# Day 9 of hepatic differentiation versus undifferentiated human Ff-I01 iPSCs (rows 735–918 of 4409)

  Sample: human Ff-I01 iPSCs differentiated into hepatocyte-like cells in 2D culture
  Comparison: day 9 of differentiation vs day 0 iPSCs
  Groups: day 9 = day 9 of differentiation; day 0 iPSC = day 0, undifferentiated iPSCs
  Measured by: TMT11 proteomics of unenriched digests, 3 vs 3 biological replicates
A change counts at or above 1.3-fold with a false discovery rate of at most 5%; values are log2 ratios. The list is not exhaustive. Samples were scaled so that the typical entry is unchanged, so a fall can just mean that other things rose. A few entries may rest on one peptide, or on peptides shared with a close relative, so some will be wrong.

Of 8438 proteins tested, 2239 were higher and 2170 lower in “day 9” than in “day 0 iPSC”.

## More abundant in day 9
Stearoyl-CoA desaturase (SCD) [O00767]: +1.9, 3/3 agree; Zinc finger protein 445 (ZNF445) [P59923]: +1.9, 3/3 agree; E3 ubiquitin-protein ligase SH3RF2 (SH3RF2) [Q8TEC5]: +1.9, 3/3 agree; E3 ubiquitin-protein ligase TTC3 (TTC3) [P53804]: +1.9, 3/3 agree; Calsyntenin-3 (CLSTN3) [Q9BQT9]: +1.9, 3/3 agree; Protein O-mannosyl-transferase TMTC3 (TMTC3) [Q6ZXV5]: +1.9, 3/3 agree; Leucyl-cystinyl aminopeptidase (LNPEP) [Q9UIQ6]: +1.9, 3/3 agree; Delta(14)-sterol reductase LBR (LBR) [Q14739]: +1.9, 3/3 agree; Dapper homolog 2 (DACT2) [Q5SW24]: +1.9, 3/3 agree; Zinc transporter ZIP4 (SLC39A4) [A6NDY5]: +1.9, 3/3 agree; SWI/SNF-related matrix-associated actin-dependent regulator of chromatin subfamily D member 3 (SMARCD3) [Q6STE5]: +1.9, 3/3 agree; Thiamin pyrophosphokinase 1 (TPK1) [F8WCM7]: +1.9, 3/3 agree; Glycoprotein endo-alpha-1,2-mannosidase (MANEA) [Q5SRI9]: +1.9, 3/3 agree; Galactosylgalactosylxylosylprotein 3-beta-glucuronosyltransferase 3 (B3GAT3) [O94766]: +1.9, 3/3 agree; Lysosome membrane protein 2 (SCARB2) [Q14108]: +1.9, 3/3 agree; CD151 antigen (CD151) [P48509]: +1.9, 3/3 agree; Pancreatic progenitor cell differentiation and proliferation factor (PPDPF) [Q9H3Y8]: +1.9, 3/3 agree; Angiopoietin-related protein 2 (ANGPTL2) [Q9UKU9]: +1.9, 3/3 agree; Nucleolar protein 3 (NOL3) [H3BM67]: +1.9, 3/3 agree; GRAM domain-containing protein 1B (GRAMD1B) [J3KNL5]: +1.9, 3/3 agree; Protein lunapark (LNP) [F5H2Q7]: +1.9, 3/3 agree; Solute carrier family 25 member 44 (SLC25A44) [E9PGQ0]: +1.9, 3/3 agree; Protease-associated domain-containing protein 1 (PRADC1) [Q9BSG0]: +1.9, 3/3 agree; Neutral cholesterol ester hydrolase 1 (NCEH1) [J3KN69]: +1.9, 3/3 agree; Beta-1,4-galactosyltransferase 4 (B4GALT4) [O60513]: +1.9, 3/3 agree; Protrudin (ZFYVE27) [Q5T4F4]: +1.9, 3/3 agree; Rho guanine nucleotide exchange factor 15 (ARHGEF15) [O94989]: +1.9, 3/3 agree; Carbonic anhydrase 5B, mitochondrial (CA5B) [Q9Y2D0]: +1.9, 2/2 agree.
Calcium/calmodulin-dependent protein kinase type II subunit beta (CAMK2B) [Q13554]: +1.9, 2/2 agree; Procollagen-lysine,2-oxoglutarate 5-dioxygenase 2 (PLOD2) [E7ETU9]: +1.9, 3/3 agree; Carboxypeptidase E (CPE) [P16870]: +1.9, 3/3 agree; Guanine nucleotide-binding protein G(I)/G(S)/G(O) subunit gamma-5 (GNG5) [P63218]: +1.9, 3/3 agree; Periplakin (PPL) [K7EKI8]: +1.9, 3/3 agree; Sterol-4-alpha-carboxylate 3-dehydrogenase, decarboxylating (NSDHL) [Q15738]: +1.9, 3/3 agree; Transmembrane and coiled-coil domains protein 3 (TMCC3) [G3V207]: +1.9, 3/3 agree; CAAX prenyl protease 1 homolog (ZMPSTE24) [O75844]: +1.9, 3/3 agree; Lipase maturation factor 2 (LMF2) [Q9BU23]: +1.9, 3/3 agree; Auxilin (DNAJC6) [O75061]: +1.9, 3/3 agree; Chromodomain Y-like protein 2 (CDYL2) [Q8N8U2]: +1.9, 3/3 agree; Retinol dehydrogenase 11 (RDH11) [Q8TC12]: +1.9, 3/3 agree; Syntaxin-12 (STX12) [Q86Y82]: +1.9, 3/3 agree; Discoidin, CUB and LCCL domain-containing protein 1 (DCBLD1) [Q8N8Z6]: +1.9, 3/3 agree; Dickkopf-related protein 1 (DKK1) [O94907]: +1.9, 2/2 agree; Zinc finger protein 737 (ZNF737) [O75373]: +1.9, 3/3 agree; 7-dehydrocholesterol reductase (DHCR7) [Q9UBM7]: +1.9, 3/3 agree; Alpha-(1,6)-fucosyltransferase (FUT8) [Q9BYC5]: +1.9, 3/3 agree; Leucine-rich repeat-containing protein 59 (LRRC59) [Q96AG4]: +1.9, 3/3 agree; Creatine kinase B-type (CKB) [P12277]: +1.9, 3/3 agree; Solute carrier family 41 member 3 (SLC41A3) [Q96GZ6]: +1.9, 3/3 agree; DNA dC->dU-editing enzyme APOBEC-3F (APOBEC3F) [Q8IUX4]: +1.9, 3/3 agree; Beta-1,4-galactosyltransferase 7 (B4GALT7) [Q9UBV7]: +1.9, 3/3 agree; Peroxisomal carnitine O-octanoyltransferase (CROT) [C9J3D7]: +1.9, 3/3 agree; Amyloid beta precursor like protein 2 (APLP2) [Q06481]: +1.9, 3/3 agree; Fibroblast growth factor receptor substrate 2 (FRS2) [Q8WU20]: +1.9, 3/3 agree; Notch homolog 2 N-terminal-like protein (NOTCH2) [R4GN02]: +1.9, 3/3 agree; B box and SPRY domain-containing protein (BSPRY) [Q5W0U4]: +1.9, 3/3 agree.
Phosphatidylcholine transfer protein (PCTP) [Q9UKL6]: +1.9, 3/3 agree; Store-operated calcium entry-associated regulatory factor (SARAF) [E5RHW0]: +1.9, 3/3 agree; Long-chain fatty acid transport protein 4 (SLC27A4) [Q6P1M0]: +1.9, 3/3 agree; V-type proton ATPase 116 kDa subunit a 3 (TCIRG1) [Q13488]: +1.9, 3/3 agree; Zinc finger and BTB domain-containing protein 17 (ZBTB17) [Q13105]: +1.9, 2/2 agree; Rho-related GTP-binding protein RhoB (RHOB) [P62745]: +1.9, 3/3 agree; Voltage-gated monoatomic cation channel TMEM109 (TMEM109) [Q9BVC6]: +1.9, 3/3 agree; Vezatin (VEZT) [Q9HBM0]: +1.8, 3/3 agree; Zinc finger protein 808 (ZNF808) [Q8N4W9]: +1.8, 2/2 agree; Fibrillin-2 (FBN2) [P35556]: +1.8, 3/3 agree; MARVEL domain-containing protein 3 (MARVELD3) [J3KSM2]: +1.8, 2/2 agree; Aldehyde dehydrogenase, mitochondrial (ALDH2) [P05091]: +1.8, 3/3 agree; Clavesin-2 (CLVS2) [Q5SYC1]: +1.8, 3/3 agree; Integrin beta-5 (ITGB5) [P18084]: +1.8, 3/3 agree; Catechol O-methyltransferase (COMT) [P21964]: +1.8, 3/3 agree; Zinc finger protein 646 (ZNF646) [O15015]: +1.8, 3/3 agree; ADP-ribosylation factor-like protein 4D (ARL4D) [P49703]: +1.8, 3/3 agree; Polycomb group RING finger protein 5 (PCGF5) [Q86SE9]: +1.8, 2/2 agree; Phosphatidylserine synthase 2 (PTDSS2) [Q9BVG9]: +1.8, 3/3 agree; Receptor-interacting serine/threonine-protein kinase 4 (RIPK4) [P57078]: +1.8, 3/3 agree; Lysosomal thioesterase PPT2 (PPT2) [G8JLL2]: +1.8, 3/3 agree; Calcium and integrin-binding protein 1 (CIB1) [Q99828]: +1.8, 3/3 agree; Angiotensin-converting enzyme (ACE) [P12821]: +1.8, 3/3 agree; Protein NipSnap homolog 3A (NIPSNAP3A) [Q9UFN0]: +1.8, 3/3 agree; Solute carrier family 2, facilitated glucose transporter member 8 (SLC2A8) [Q9NY64]: +1.8, 3/3 agree; ER membrane protein complex subunit 4 (EMC4) [Q5J8M3]: +1.8, 3/3 agree; E3 ubiquitin-protein ligase RNF170 (RNF170) [Q96K19]: +1.8, 3/3 agree; Carbonic anhydrase 4 (CA4) [P22748]: +1.8, 3/3 agree.
Lysophospholipid acyltransferase 2 (MBOAT2) [H7C5D1]: +1.8, 2/2 agree; Cathepsin Z (CTSZ) [Q9UBR2]: +1.8, 3/3 agree; Derlin-1 (DERL1) [B4E1G1]: +1.8, 3/3 agree; Methyl-CpG-binding domain protein 1 (MBD1) [Q9UIS9]: +1.8, 3/3 agree; Surfeit locus protein 4 (SURF4) [Q5T8U5]: +1.8, 3/3 agree; ADP-dependent glucokinase (ADPGK) [Q9BRR6]: +1.8, 3/3 agree; Ubiquitin-associated domain-containing protein 2 (UBAC2) [Q8NBM4]: +1.8, 3/3 agree; Membrane-associated progesterone receptor component 2 (PGRMC2) [O15173]: +1.8, 3/3 agree.

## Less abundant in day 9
Diphthine methyl ester synthase (DPH5) [Q9H2P9]: -1.6, 3/3 agree; Sacsin (SACS) [Q9NZJ4]: -1.6, 3/3 agree; CTP synthase 1 (CTPS1) [P17812]: -1.6, 3/3 agree; Endothelin-converting enzyme 2 (ECE2) [O60344]: -1.6, 2/2 agree; Pantothenate kinase 1 (PANK1) [Q8TE04]: -1.6, 3/3 agree; Angio-associated migratory cell protein (AAMP) [C9JG97]: -1.6, 3/3 agree; Exopolyphosphatase PRUNE1 (PRUNE1) [Q86TP1]: -1.6, 3/3 agree; Ran-specific GTPase-activating protein (RANBP1) [P43487]: -1.6, 3/3 agree; Biorientation of chromosomes in cell division protein 1 (BOD1) [Q96IK1]: -1.6, 3/3 agree; Serine/threonine-protein phosphatase 6 catalytic subunit (PPP6C) [O00743]: -1.6, 3/3 agree; WD repeat-containing protein 35 (WDR35) [Q9P2L0]: -1.6, 3/3 agree; Glycine dehydrogenase (decarboxylating), mitochondrial (GLDC) [P23378]: -1.6, 3/3 agree; Thioredoxin domain-containing protein 17 (TXNDC17) [Q9BRA2]: -1.6, 3/3 agree; Tetraspanin (CD9) [A6NNI4]: -1.6, 3/3 agree; S-adenosylmethionine synthase isoform type-2 (MAT2A) [P31153]: -1.6, 3/3 agree; Prostamide/prostaglandin F synthase (PRXL2B) [Q8TBF2]: -1.6, 3/3 agree; Nucleoside diphosphate kinase (NME1-NME2) [Q32Q12]: -1.6, 3/3 agree; Fibrinogen silencer-binding protein (FSBP) [O95073]: -1.6, 3/3 agree; Microtubule nucleation factor SSNA1 (SSNA1) [O43805]: -1.6, 3/3 agree; CD44 antigen (CD44) [H0YD13]: -1.6, 3/3 agree; Methylosome subunit pICln (CLNS1A) [P54105]: -1.6, 3/3 agree.
Deoxynucleoside triphosphate triphosphohydrolase SAMHD1 (SAMHD1) [Q9Y3Z3]: -1.6, 3/3 agree; EEF1A lysine methyltransferase 2 (EEF1AKMT2) [Q5JPI9]: -1.5, 2/2 agree; B1AN89: -1.5, 3/3 agree; NudC domain-containing protein 1 (NUDCD1) [Q96RS6]: -1.5, 3/3 agree; TELO2-interacting protein 2 (TTI2) [E5RIH5]: -1.5, 3/3 agree; Ubiquitin carboxyl-terminal hydrolase 9X (USP9X) [Q93008]: -1.5, 3/3 agree; Glucose-6-phosphate 1-dehydrogenase (G6PD) [P11413]: -1.5, 3/3 agree; Huntingtin-interacting protein K (HYPK) [Q9NX55]: -1.5, 3/3 agree; DNA mismatch repair protein Mlh1 (MLH1) [P40692]: -1.5, 3/3 agree; Phosphoribosyl pyrophosphate synthase-associated protein 1 (PRPSAP1) [Q14558]: -1.5, 3/3 agree; Phenylalanine--tRNA ligase beta subunit (FARSB) [Q9NSD9]: -1.5, 3/3 agree; Zinc finger matrin-type protein 4 (ZMAT4) [E5RIF5]: -1.5, 2/2 agree; Zyxin (ZYX) [Q15942]: -1.5, 3/3 agree; Kinetochore protein Spc24 (SPC24) [K7EJH0]: -1.5, 3/3 agree; Protein PALS2 (PALS2) [Q9NZW5]: -1.5, 3/3 agree; Signal transducer and activator of transcription 3 (STAT3) [P40763]: -1.5, 3/3 agree; Rho guanine nucleotide exchange factor 10 (ARHGEF10) [H0YAN8]: -1.5, 3/3 agree; WD repeat-containing protein 54 (WDR54) [Q9H977]: -1.5, 2/2 agree; Methyltransferase-like 26 (METTL26) [Q96S19]: -1.5, 3/3 agree; Protein FAM83D (FAM83D) [Q9H4H8]: -1.5, 3/3 agree; Rab9 effector protein with kelch motifs (RABEPK) [Q7Z6M1]: -1.5, 3/3 agree.
Gamma-taxilin (TXLNG) [Q9NUQ3]: -1.5, 3/3 agree; DNA replication ATP-dependent helicase/nuclease DNA2 (DNA2) [F8VR31]: -1.5, 3/3 agree; E3 ubiquitin-protein ligase E3D (UBE3D) [Q7Z6J8]: -1.5, 3/3 agree; Fatty acid-binding protein 5 (FABP5) [Q01469]: -1.5, 3/3 agree; Aldo-keto reductase family 1 member B1 (AKR1B1) [P15121]: -1.5, 3/3 agree; Serine/threonine-protein kinase greatwall (MASTL) [Q96GX5]: -1.5, 3/3 agree; Pre-rRNA-processing protein TSR1 homolog (TSR1) [Q2NL82]: -1.5, 3/3 agree; HAUS augmin-like complex subunit 4 (HAUS4) [Q9H6D7]: -1.5, 3/3 agree; Serine-protein kinase ATM (ATM) [Q13315]: -1.5, 3/3 agree; F5H1R7: -1.5, 3/3 agree; CCR4-NOT transcription complex subunit 8 (CNOT8) [Q9UFF9]: -1.5, 3/3 agree; Prolyl 3-hydroxylase OGFOD1 (OGFOD1) [Q8N543]: -1.5, 3/3 agree; Ewing's tumor-associated antigen 1 (ETAA1) [Q9NY74]: -1.5, 2/2 agree; Probable RNA-binding protein EIF1AD (EIF1AD) [Q8N9N8]: -1.5, 3/3 agree; Coiled-coil domain-containing protein 61 (CCDC61) [M0R0U9]: -1.5, 3/3 agree; Structural maintenance of chromosomes protein 2 (SMC2) [O95347]: -1.5, 3/3 agree; Profilin (PFN2) [C9J0J7]: -1.5, 3/3 agree; Enolase-phosphatase E1 (ENOPH1) [Q9UHY7]: -1.5, 3/3 agree; Centrosomal protein 43 (CEP43) [O95684]: -1.5, 3/3 agree; Thioredoxin domain-containing protein 9 (TXNDC9) [O14530]: -1.5, 3/3 agree; Phytanoyl-CoA dioxygenase domain-containing protein 1 (PHYHD1) [Q5SRE7]: -1.5, 3/3 agree.
Serine/threonine-protein kinase Nek4 (NEK4) [E7EX48]: -1.5, 2/2 agree; Tetratricopeptide repeat protein 28 (TTC28) [Q96AY4]: -1.5, 3/3 agree; Protein Niban 2 (NIBAN2) [Q96TA1]: -1.5, 3/3 agree; Prolyl endopeptidase (PREP) [P48147]: -1.5, 3/3 agree; Inactive tyrosine-protein kinase PEAK1 (PEAK1) [Q9H792]: -1.5, 3/3 agree; BAG family molecular chaperone regulator 2 (BAG2) [O95816]: -1.5, 3/3 agree; Caspase-3 (CASP3) [P42574]: -1.5, 3/3 agree; DNA repair and recombination protein RAD54B (RAD54B) [Q9Y620]: -1.5, 3/3 agree; Leucine-rich repeat-containing protein 42 (LRRC42) [Q9Y546]: -1.5, 3/3 agree; Kinetochore protein Nuf2 (NUF2) [Q9BZD4]: -1.5, 3/3 agree; Protein Mis18-alpha (MIS18A) [Q9NYP9]: -1.5, 3/3 agree; Kinase suppressor of Ras 1 (KSR1) [F5H0K8]: -1.5, 3/3 agree; G2/mitotic-specific cyclin-B2 (CCNB2) [H0YMP3]: -1.5, 2/2 agree; Uncharacterized protein C1orf226 (C1orf226) [A1L170]: -1.5, 3/3 agree; Leucine-rich repeat-containing protein 40 (LRRC40) [Q9H9A6]: -1.5, 3/3 agree; Protein kintoun (DNAAF2) [Q9NVR5]: -1.5, 3/3 agree; AN1-type zinc finger protein 1 (ZFAND1) [Q8TCF1]: -1.5, 3/3 agree; Nucleosome assembly protein 1-like 1 (NAP1L1) [F8VY35]: -1.5, 3/3 agree; Sister chromatid cohesion protein DCC1 (DSCC1) [Q9BVC3]: -1.5, 3/3 agree; Kinetochore-associated protein 1 (KNTC1) [P50748]: -1.5, 3/3 agree; Glutathione S-transferase Mu 1 (GSTM1) [P09488]: -1.5, 3/3 agree.
Protein phosphatase 3 catalytic subunit alpha (PPP3CA) [Q08209]: -1.5, 3/3 agree; Protein ECT2 (ECT2) [Q9H8V3]: -1.5, 3/3 agree; Exportin-2 (CSE1L) [P55060]: -1.5, 3/3 agree; H/ACA ribonucleoprotein complex non-core subunit NAF1 (NAF1) [Q96HR8]: -1.5, 3/3 agree; Adenosine deaminase (ADA) [P00813]: -1.5, 3/3 agree; Arf-GAP with coiled-coil, ANK repeat and PH domain-containing protein 2 (ACAP2) [Q15057]: -1.5, 3/3 agree; BTB/POZ domain-containing protein KCTD12 (KCTD12) [Q96CX2]: -1.5, 3/3 agree; tRNA (guanine-N(7)-)-methyltransferase (METTL1) [Q9UBP6]: -1.5, 3/3 agree.